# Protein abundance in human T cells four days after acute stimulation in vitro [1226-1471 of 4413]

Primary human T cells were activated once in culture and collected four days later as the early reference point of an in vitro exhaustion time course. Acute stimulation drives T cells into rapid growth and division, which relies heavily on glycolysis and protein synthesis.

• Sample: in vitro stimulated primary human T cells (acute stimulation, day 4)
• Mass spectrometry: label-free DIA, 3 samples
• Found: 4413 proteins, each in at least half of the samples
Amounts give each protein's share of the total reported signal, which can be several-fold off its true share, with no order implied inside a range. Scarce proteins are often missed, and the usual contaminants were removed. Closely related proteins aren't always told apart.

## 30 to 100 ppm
• ABHD10 – Palmitoyl-protein thioesterase ABHD10, mitochondrial
• ACACA – Acetyl-CoA carboxylase 1
• ACAD9 – Complex I assembly factor ACAD9, mitochondrial
• ACOT13 – Acyl-coenzyme A thioesterase 13
• ADD1 – Alpha-adducin
• ADPRS – ADP-ribosylhydrolase ARH3
• AKR7A2 – Aflatoxin B1 aldehyde reductase member 2
• ALYREF – THO complex subunit 4
• ANKRD44 – Serine/threonine-protein phosphatase 6 regulatory ankyrin repeat subunit B
• ANP32A – Acidic leucine-rich nuclear phosphoprotein 32 family member A
• ANP32E – Acidic leucine-rich nuclear phosphoprotein 32 family member E
• AP1G1 – AP-1 complex subunit gamma-1
• AP2M1 – AP-2 complex subunit mu
• APBB1IP – Amyloid beta A4 precursor protein-binding family B member 1-interacting protein
• APOBEC3G – DNA dC->dU-editing enzyme APOBEC-3G
• ARHGAP45 – Rho GTPase-activating protein 45
• ARRB2 – Beta-arrestin-2
• ATP5MF – ATP synthase F(0) complex subunit f, mitochondrial
• ATP5MK – ATP synthase F(0) complex subunit k, mitochondrial
• ATP6V1E1 – V-type proton ATPase subunit E 1
• ATP6V1G1 – V-type proton ATPase subunit G 1
• BACC1 – BPTF-associated chromatin complex component 1
• BICD2 – Protein bicaudal D homolog 2
• BOP1 – Ribosome biogenesis protein BOP1
• CAST – Calpastatin
• CD3D – T-cell surface glycoprotein CD3 delta chain
• CDC5L – Cell division cycle 5-like protein
• CDK6 – Cyclin-dependent kinase 6
• CENPF – Centromere protein F
• CHEK1 – Serine/threonine-protein kinase Chk1
• CHMP4A – Charged multivesicular body protein 4a
• CHMP5 – Charged multivesicular body protein 5
• CISD1 – CDGSH iron-sulfur domain-containing protein 1
• CISD2 – CDGSH iron-sulfur domain-containing protein 2
• CLASP1 – CLIP-associating protein 1
• CLIC5 – Chloride intracellular channel protein 5
• CLPX – ATP-dependent clpX-like chaperone, mitochondrial
• CNOT9 – CCR4-NOT transcription complex subunit 9
• COMT – Catechol O-methyltransferase
• COPS2 – COP9 signalosome complex subunit 2
• COPS3 – COP9 signalosome complex subunit 3
• COPS6 – COP9 signalosome complex subunit 6
• COPZ1 – Coatomer subunit zeta-1
• COQ5 – 2-methoxy-6-polyprenyl-1,4-benzoquinol methylase, mitochondrial
• CORO1C – Coronin-1C
• COX6C – Cytochrome c oxidase subunit 6C
• CPSF1 – Cleavage and polyadenylation specificity factor subunit 1
• CREBZF – CREB/ATF bZIP transcription factor
• CSRP1 – Cysteine and glycine-rich protein 1
• CTDP1 – RNA polymerase II subunit A C-terminal domain phosphatase
• CTSS – Cathepsin S
• CUL1 – Cullin-1
• CUL5 – Cullin-5
• DCAF1 – DDB1- and CUL4-associated factor 1
• DCPS – m7GpppX diphosphatase
• DDI2 – Protein DDI1 homolog 2
• DDX18 – ATP-dependent RNA helicase DDX18
• DDX23 – Probable ATP-dependent RNA helicase DDX23
• DHCR24 – Delta(24)-sterol reductase
• DIMT1 – Dimethyladenosine transferase
• DNAJA3 – DnaJ homolog subfamily A member 3, mitochondrial
• DNAJC8 – DnaJ homolog subfamily C member 8
• DOK2 – Docking protein 2
• DPM1 – Dolichol-phosphate mannosyltransferase subunit 1
• DTD1 – D-aminoacyl-tRNA deacylase 1
• EBNA1BP2 – Probable rRNA-processing protein EBP2
• EIF1 – Eukaryotic translation initiation factor 1
• EIF2B1 – Translation initiation factor eIF2B subunit alpha
• EIF2B5 – Translation initiation factor eIF2B subunit epsilon
• ELP3 – Elongator complex protein 3
• EMC1 – ER membrane protein complex subunit 1
• EMD – Emerin
• EXOSC6 – Exosome complex component MTR3
• FADS2 – Acyl-CoA 6-desaturase
• FAM107B – Protein FAM107B
• FAM120A – Constitutive coactivator of PPAR-gamma-like protein 1
• FBLL1 – RNA 2'-O-methyltransferase FBLL1
• FHOD1 – FH1/FH2 domain-containing protein 1
• FKBP11 – Peptidyl-prolyl cis-trans isomerase FKBP11
• FKBP2 – Peptidyl-prolyl cis-trans isomerase FKBP2
• FPGS – Folylpolyglutamate synthase, mitochondrial
• FTH1 – Ferritin heavy chain
• FUBP3 – Far upstream element-binding protein 3
• G3BP2 – Ras GTPase-activating protein-binding protein 2
• GABPA – GA-binding protein alpha chain
• GIGYF2 – GRB10-interacting GYF protein 2
• GMFG – Glia maturation factor gamma
• GMPPA – Mannose-1-phosphate guanylyltransferase regulatory subunit alpha
• GNAS – Guanine nucleotide-binding protein G(s) subunit alpha isoforms XLas
• GRHPR – Glyoxylate reductase/hydroxypyruvate reductase
• GRSF1 – G-rich sequence factor 1
• GTF2B – Transcription initiation factor IIB
• GTF3C4 – General transcription factor 3C polypeptide 4
• GTPBP4 – GTP-binding protein 4
• HARS2 – Histidine--tRNA ligase, mitochondrial
• HBS1L – HBS1-like protein
• HDAC1 – Histone deacetylase 1
• HEATR1 – HEAT repeat-containing protein 1
• HMGB3 – High mobility group protein B3
• HNRNPA0 – Heterogeneous nuclear ribonucleoprotein A0
• HP1BP3 – Heterochromatin protein 1-binding protein 3
• ICAM1 – Intercellular adhesion molecule 1
• ICAM3 – Intercellular adhesion molecule 3
• ICOS – Inducible T-cell costimulator
• IFITM1 – Interferon-induced transmembrane protein 1
• INPP5D – Phosphatidylinositol 3,4,5-trisphosphate 5-phosphatase 1
• KCNAB2 – Voltage-gated potassium channel subunit beta-2
• KIF2C – Kinesin-like protein KIF2C
• KPNA3 – Importin subunit alpha-4
• LAMP2 – Lysosome-associated membrane glycoprotein 2
• LANCL1 – Glutathione S-transferase LANCL1
• LARP4 – La-related protein 4
• LARP7 – La-related protein 7
• LRBA – Lipopolysaccharide-responsive and beige-like anchor protein
• LUC7L3 – Luc7-like protein 3
• MAP2K3 – Dual specificity mitogen-activated protein kinase kinase 3
• MAPK14 – Mitogen-activated protein kinase 14
• MBNL1 – Muscleblind-like protein 1
• MBOAT7 – Membrane-bound acylglycerophosphatidylinositol O-acyltransferase MBOAT7
• MCTS1 – Malignant T-cell-amplified sequence 1
• MDN1 – Midasin
• MEMO1 – Protein MEMO1
• MESD – LRP chaperone MESD
• MIX23 – Protein MIX23
• MOB3A – MOB kinase activator 3A
• MRE11 – Double-strand break repair protein MRE11
• MRPS18B – Small ribosomal subunit protein mS40
• MRPS22 – Small ribosomal subunit protein mS22
• MVD – Diphosphomevalonate decarboxylase
• MX1 – Interferon-induced GTP-binding protein Mx1
• MYH14 – Myosin-14
• NAT10 – RNA cytidine acetyltransferase
• NCLN – BOS complex subunit NCLN
• NDUFA10 – NADH dehydrogenase [ubiquinone] 1 alpha subcomplex subunit 10, mitochondrial
• NDUFS2 – NADH dehydrogenase [ubiquinone] iron-sulfur protein 2, mitochondrial
• NECAP2 – Adaptin ear-binding coat-associated protein 2
• NELFE – Negative elongation factor E
• NIBAN1 – Protein Niban 1
• NNT – NAD(P) transhydrogenase, mitochondrial
• NSFL1C – NSFL1 cofactor p47
• NUMA1 – Nuclear mitotic apparatus protein 1
• NUP107 – Nuclear pore complex protein Nup107
• NUP133 – Nuclear pore complex protein Nup133
• NUP153 – Nuclear pore complex protein Nup153
• NUP160 – Nuclear pore complex protein Nup160
• NUP214 – Nuclear pore complex protein Nup214
• NUP98 – Nuclear pore complex protein Nup98-Nup96
• OGA – Protein O-GlcNAcase
• OSBPL8 – Oxysterol-binding protein-related protein 8
• OXSR1 – Serine/threonine-protein kinase OSR1
• PACSIN2 – Protein kinase C and casein kinase substrate in neurons protein 2
• PCYT1A – Choline-phosphate cytidylyltransferase A
• PDCD5 – Programmed cell death protein 5
• PDRG1 – p53 and DNA damage-regulated protein 1
• PES1 – Pescadillo homolog
• PFKM – ATP-dependent 6-phosphofructokinase, muscle type
• PHF5A – PHD finger-like domain-containing protein 5A
• PIN1 – Peptidyl-prolyl cis-trans isomerase NIMA-interacting 1
• PLIN2 – Perilipin-2
• PMM2 – Phosphomannomutase 2
• POLR2H – DNA-directed RNA polymerases I, II, and III subunit RPABC3
• PPM1B – Protein phosphatase 1B
• PPP1R18 – Phostensin
• PPP2R5D – Serine/threonine-protein phosphatase 2A 56 kDa regulatory subunit delta isoform
• PRPF4 – U4/U6 small nuclear ribonucleoprotein Prp4
• PRPF40A – Pre-mRNA-processing factor 40 homolog A
• PRPS1 – Ribose-phosphate pyrophosphokinase 1
• PUS1 – Pseudouridylate synthase 1 homolog
• PYCR1 – Pyrroline-5-carboxylate reductase 1, mitochondrial
• QNG1 – Queuosine 5'-phosphate N-glycosylase/hydrolase
• RABGGTA – Geranylgeranyl transferase type-2 subunit alpha
• RAD21 – Double-strand-break repair protein rad21 homolog
• RAP1A – Ras-related protein Rap-1A
• RBM17 – Splicing factor 45
• RBM3 – RNA-binding protein 3
• RBM4 – RNA-binding protein 4
• RCC1 – Regulator of chromosome condensation
• RCSD1 – CapZ-interacting protein
• REXO2 – Oligoribonuclease, mitochondrial
• RFC3 – Replication factor C subunit 3
• RGS10 – Regulator of G-protein signaling 10
• RMDN1 – Regulator of microtubule dynamics protein 1
• RPA2 – Replication protein A 32 kDa subunit
• RTF1 – RNA polymerase-associated protein RTF1 homolog
• RUFY1 – RUN and FYVE domain-containing protein 1
• SACM1L – Phosphatidylinositol-3-phosphatase SAC1
• SAMM50 – Sorting and assembly machinery component 50 homolog
• SART1 – U4/U6.U5 tri-snRNP-associated protein 1
• SCFD1 – Sec1 family domain-containing protein 1
• SEC11A – Signal peptidase complex catalytic subunit SEC11A
• SEC13 – Protein SEC13 homolog
• SELENOH – Selenoprotein H
• SEMA4D – Semaphorin-4D
• SEPTIN11 – Septin-11
• SERPINB6 – Serpin B6
• SF3B6 – Splicing factor 3B subunit 6
• SH2D1A – SH2 domain-containing protein 1A
• SHMT1 – Serine hydroxymethyltransferase, cytosolic
• SLC25A12 – Electrogenic aspartate/glutamate antiporter SLC25A12, mitochondrial
• SLC25A24 – Mitochondrial adenyl nucleotide antiporter SLC25A24
• SMCHD1 – Structural maintenance of chromosomes flexible hinge domain-containing protein 1
• SNRNP40 – U5 small nuclear ribonucleoprotein 40 kDa protein
• SNRPB2 – U2 small nuclear ribonucleoprotein B''
• SNX2 – Sorting nexin-2
• SNX5 – Sorting nexin-5
• SORD – Sorbitol dehydrogenase
• SPAG7 – Sperm-associated antigen 7
• SRSF11 – Serine/arginine-rich splicing factor 11
• SRSF5 – Serine/arginine-rich splicing factor 5
• SSRP1 – FACT complex subunit SSRP1
• STAU1 – Double-stranded RNA-binding protein Staufen homolog 1
• STMN1 – Stathmin
• STXBP2 – Syntaxin-binding protein 2
• SUPT16H – FACT complex subunit SPT16
• SUPT5H – Transcription elongation factor SPT5
• TBC1D10C – Carabin
• TBC1D15 – TBC1 domain family member 15
• TBRG4 – FAST kinase domain-containing protein 4
• TIMM50 – Mitochondrial import inner membrane translocase subunit TIM50
• TM9SF2 – Transmembrane 9 superfamily member 2
• TM9SF3 – Transmembrane 9 superfamily member 3
• TOMM22 – Mitochondrial import receptor subunit TOM22 homolog
• TPT1 – Translationally-controlled tumor protein
• TRAPPC8 – Trafficking protein particle complex subunit 8
• TRIM25 – E3 ubiquitin/ISG15 ligase TRIM25
• TRIP10 – Cdc42-interacting protein 4
• TTC1 – Tetratricopeptide repeat protein 1
• TUBB6 – Tubulin beta-6 chain
• TUBG1 – Tubulin gamma-1 chain
• TUBGCP2 – Gamma-tubulin complex component 2
• UBA5 – Ubiquitin-like modifier-activating enzyme 5
• UBASH3B – Ubiquitin-associated and SH3 domain-containing protein B
• UBE2O – (E3-independent) E2 ubiquitin-conjugating enzyme
• UBE2T – Ubiquitin-conjugating enzyme E2 T
• UBE3A – Ubiquitin-protein ligase E3A
• UBLCP1 – Ubiquitin-like domain-containing CTD phosphatase 1
• USP10 – Ubiquitin carboxyl-terminal hydrolase 10
• USP15 – Ubiquitin carboxyl-terminal hydrolase 15
• USP39 – Ubiquitin carboxyl-terminal hydrolase 39
• USP9X – Ubiquitin carboxyl-terminal hydrolase 9X
• VAPA – Vesicle-associated membrane protein-associated protein A
• VTA1 – Vacuolar protein sorting-associated protein VTA1 homolog
• WNK1 – Serine/threonine-protein kinase WNK1
• XPNPEP1 – Xaa-Pro aminopeptidase 1
• ZC3H15 – Zinc finger CCCH domain-containing protein 15
• ZNF598 – E3 ubiquitin-protein ligase ZNF598